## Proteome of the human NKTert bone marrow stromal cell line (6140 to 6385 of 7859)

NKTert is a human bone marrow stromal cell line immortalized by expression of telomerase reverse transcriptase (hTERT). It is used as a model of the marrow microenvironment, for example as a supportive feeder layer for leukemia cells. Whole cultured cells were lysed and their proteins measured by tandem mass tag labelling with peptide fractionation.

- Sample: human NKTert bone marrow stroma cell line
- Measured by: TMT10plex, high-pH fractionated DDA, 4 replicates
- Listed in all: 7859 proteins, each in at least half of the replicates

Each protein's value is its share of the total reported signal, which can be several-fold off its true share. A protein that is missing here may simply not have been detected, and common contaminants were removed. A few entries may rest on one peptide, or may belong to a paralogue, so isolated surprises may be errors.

GPT2: 10 ppm; CYTH3: 10 ppm; RNF220: 10 ppm; CTDSP1: 10 ppm; LSM4: 10 ppm; TRAF3: 10 ppm; MRPL42: 10 ppm; CEP120: 10 ppm; TXNDC15: 10 ppm.
CAMLG: 10 ppm; TAF3: 10 ppm; MFGE8: 10 ppm; ST7: 10 ppm; ITPR1: 10 ppm; LDAH: 10 ppm; OSTC: 10 ppm; LZTS2: 10 ppm; FZD6: 10 ppm.
ME3: 10 ppm; SPCS1: 10 ppm; FAM160A2: 10 ppm; NECAP1: 10 ppm; AP4M1: 10 ppm; GPCPD1: 10 ppm; UBN1: 10 ppm; SLC2A13: 9.9 ppm; SMYD2: 9.9 ppm.
SGSH: 9.9 ppm; SCLY: 9.9 ppm; PRMT6: 9.9 ppm; PHAF1: 9.9 ppm; RNPC3: 9.9 ppm; FAM46A: 9.9 ppm; SH2D5: 9.9 ppm; DESI2: 9.9 ppm; SCARA3: 9.9 ppm.
PCGF5: 9.8 ppm; SEPHS1: 9.8 ppm; SSBP4: 9.8 ppm; GTPBP2: 9.8 ppm; GLB1L: 9.8 ppm; EMC9: 9.8 ppm; DOCK8: 9.8 ppm; GAS2L1: 9.8 ppm; BRCA2: 9.8 ppm.
TUBB2A: 9.8 ppm; MAOA: 9.7 ppm; IFI30: 9.7 ppm; PLEKHG2: 9.7 ppm; DENND4A: 9.7 ppm; NDUFB1: 9.7 ppm; HDDC2: 9.7 ppm; BRD1: 9.7 ppm; PRIMPOL: 9.7 ppm.
PRKAR1B: 9.7 ppm; PIR: 9.7 ppm; RPL3L: 9.6 ppm; PHF10: 9.6 ppm; ZDHHC6: 9.6 ppm; ERG28: 9.6 ppm; CLEC11A: 9.6 ppm; YY1: 9.6 ppm; HRAS: 9.6 ppm.
MOCOS: 9.6 ppm; CEP104: 9.6 ppm; ARNT: 9.6 ppm; HAUS1: 9.6 ppm; PTK2B: 9.6 ppm; MFSD11: 9.6 ppm; TK2: 9.6 ppm; SUPT20H: 9.5 ppm; ANKIB1: 9.5 ppm.
FBXO3: 9.5 ppm; EMC4: 9.5 ppm; MAZ: 9.5 ppm; SLC39A8: 9.5 ppm; TRMU: 9.5 ppm; DENND5A: 9.5 ppm; GORAB: 9.5 ppm; SAMD4A: 9.5 ppm; TRABD: 9.5 ppm.
PDGFRB: 9.4 ppm; WWC3: 9.4 ppm; MED13L: 9.4 ppm; SLC9A6: 9.4 ppm; HSDL1: 9.4 ppm; MKL1: 9.4 ppm; SSX1: 9.4 ppm; FBXL12: 9.4 ppm; CMTM4: 9.4 ppm.
STK17B: 9.3 ppm; TFPT: 9.3 ppm; ATAD3B: 9.3 ppm; SLC25A29: 9.3 ppm; KCTD21: 9.3 ppm; TTC7B: 9.3 ppm; STAG3: 9.3 ppm; MED15: 9.3 ppm; WRB: 9.3 ppm.
YIPF6: 9.3 ppm; ERRFI1: 9.3 ppm; MICALL2: 9.3 ppm; MDK: 9.3 ppm; H3BQF6: 9.3 ppm; RBMS1: 9.3 ppm; HYCC1: 9.3 ppm; PLCD1: 9.2 ppm; GIGYF1: 9.2 ppm.
IDS: 9.2 ppm; DPF3: 9.2 ppm; COMMD2: 9.2 ppm; MAPRE3: 9.2 ppm; TTC39B: 9.2 ppm; GPN2: 9.2 ppm; MTMR4: 9.2 ppm; NAXD: 9.2 ppm; ZBED1: 9.2 ppm.
PLA2G15: 9.2 ppm; FBXO4: 9.1 ppm; UXT: 9.1 ppm; SLC35E3: 9.1 ppm; GRAMD1B: 9.1 ppm; EFEMP1: 9.1 ppm; QPCTL: 9.1 ppm; CHURC1: 9.1 ppm; SYPL1: 9.1 ppm.
NDUFA11: 9.1 ppm; MUL1: 9.1 ppm; NAA20: 9 ppm; PCDHGC3: 9 ppm; ORMDL2: 9 ppm; JMY: 9 ppm; ANGEL2: 9 ppm; TADA3: 9 ppm; TINF2: 9 ppm.
NOP10: 9 ppm; PGAP2: 9 ppm; ATXN3: 9 ppm; LCOR: 8.9 ppm; KIFC3: 8.9 ppm; APOBEC3G: 8.9 ppm; HCG_2039718: 8.9 ppm; GSTZ1: 8.9 ppm; MT2A: 8.9 ppm.
ZNF687: 8.9 ppm; CTHRC1: 8.9 ppm; TMEM167A: 8.9 ppm; SGF29: 8.9 ppm; TAF5L: 8.9 ppm; RIDA: 8.9 ppm; CREB3L1: 8.9 ppm; PDK1: 8.8 ppm; JAM2: 8.8 ppm.
FGD4: 8.8 ppm; GPRASP3: 8.8 ppm; MTG1: 8.8 ppm; THTPA: 8.8 ppm; HECTD4: 8.8 ppm; POLK: 8.8 ppm; PRKD1: 8.8 ppm; ARV1: 8.8 ppm; CDKN2C: 8.8 ppm.
WASH3P: 8.8 ppm; SYS1: 8.8 ppm; HSD17B7: 8.8 ppm; EPHB4: 8.8 ppm; STK11: 8.8 ppm; GTPBP3: 8.8 ppm; NRIP1: 8.7 ppm; ICMT: 8.7 ppm; CLDND1: 8.7 ppm.
ZCCHC3: 8.7 ppm; ARB2A: 8.7 ppm; BNC1: 8.7 ppm; UBE2D1: 8.7 ppm; RWDD3: 8.7 ppm; GRK6: 8.7 ppm; OVCA2: 8.7 ppm; ZNF718: 8.7 ppm; MAGEA1: 8.7 ppm.
PEX7: 8.7 ppm; NKX3-2: 8.7 ppm; ITFG1: 8.6 ppm; SLC35D1: 8.6 ppm; TRPT1: 8.6 ppm; TMEM208: 8.6 ppm; ZNF227: 8.6 ppm; PLEKHF1: 8.6 ppm; PDGFRL: 8.6 ppm.
CSNK1G3: 8.6 ppm; CCDC71L: 8.6 ppm; SCD: 8.6 ppm; NPTX2: 8.6 ppm; SRF: 8.6 ppm; TMCO6: 8.6 ppm; ZNF43: 8.6 ppm; PHACTR2: 8.6 ppm; PRKN: 8.6 ppm.
ULK3: 8.6 ppm; FUT11: 8.6 ppm; ZHX2: 8.6 ppm; PLD2: 8.5 ppm; OR10J1: 8.5 ppm; ZZZ3: 8.5 ppm; TYW3: 8.5 ppm; TUFT1: 8.5 ppm; KIF3C: 8.5 ppm.
WRAP73: 8.5 ppm; CBR4: 8.5 ppm; WNT5A: 8.5 ppm; INTS8: 8.5 ppm; H2AC4: 8.5 ppm; RAB43: 8.5 ppm; ACTR5: 8.5 ppm; GPR89A: 8.5 ppm; SLC44A2: 8.4 ppm.
CLIC6: 8.4 ppm; CALHM5: 8.4 ppm; TTC13: 8.4 ppm; NPRL3: 8.4 ppm; ACVR1: 8.4 ppm; TWIST1: 8.4 ppm; TMEM223: 8.4 ppm; SELENBP1: 8.4 ppm; PGS1: 8.4 ppm.
ABHD17B: 8.4 ppm; SUV39H1: 8.4 ppm; ZCRB1: 8.3 ppm; EXT1: 8.3 ppm; B3GAT3: 8.3 ppm; RECK: 8.3 ppm; HLF: 8.3 ppm; CHN1: 8.3 ppm; PARL: 8.3 ppm.
LIN37: 8.3 ppm; ITM2B: 8.3 ppm; KHNYN: 8.3 ppm; SETD6: 8.3 ppm; MPP1: 8.3 ppm; KCTD1: 8.3 ppm; TICAM1: 8.3 ppm; BTBD10: 8.3 ppm; CD33: 8.3 ppm.
CNNM4: 8.3 ppm; ARID3A: 8.3 ppm; ITPRIPL2: 8.3 ppm.